## Staphylococcus aureus SAUSA300_1248 Uncharacterized protein SAUSA300_1248 [Q2FH83]

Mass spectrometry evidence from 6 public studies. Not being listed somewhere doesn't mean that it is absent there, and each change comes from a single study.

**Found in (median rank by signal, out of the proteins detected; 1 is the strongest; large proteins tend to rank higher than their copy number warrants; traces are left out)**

* cultured cells: no. 680 of 1400 (6 studies, 340 to 770)

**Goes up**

* cells of Staphylococcus aureus USA300 LAC grown in TSB | 6 h vs 3 h of growth | 1.8-fold (n=4)
* cells of Staphylococcus aureus USA300 LAC grown in TSB | 16 h vs 3 h of growth | 2.9-fold (n=4)
* Staphylococcus aureus USA300 JE2 cultures in BHI broth | cefazolin (16 µg/mL) vs untreated | 1.8-fold (n=3)

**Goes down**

* Staphylococcus aureus JE2 (MRSA) cultures grown on agar | growth on bovine serum vs growth on BHI | 2.5-fold (n=5)
* Staphylococcus aureus JE2 (MRSA) cultures grown on agar | growth in milk vs growth on BHI | 1.9-fold (n=5)